# PA14_23420, Putative zinc-binding dehydrogenase in Pseudomonas aeruginosa [A0A0H2ZDI1]

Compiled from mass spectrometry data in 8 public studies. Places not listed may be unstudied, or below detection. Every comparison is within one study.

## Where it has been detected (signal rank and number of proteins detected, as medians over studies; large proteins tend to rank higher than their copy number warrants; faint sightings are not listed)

- cultured cells  rank 230 of 2500 (8 studies, middle half 150 to 500)
- pellicle biofilm  rank 1100 of 1800 (1 study)

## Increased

- nutrient-replete growth vs 48 h nitrogen starvation — Pseudomonas aeruginosa UCBPP-PA14 cells in MOPS minimal medium — 6.1-fold (n=4)

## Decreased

- miaA deletion vs wild type — Pseudomonas aeruginosa PA14 cultures — 2.3-fold (n=3)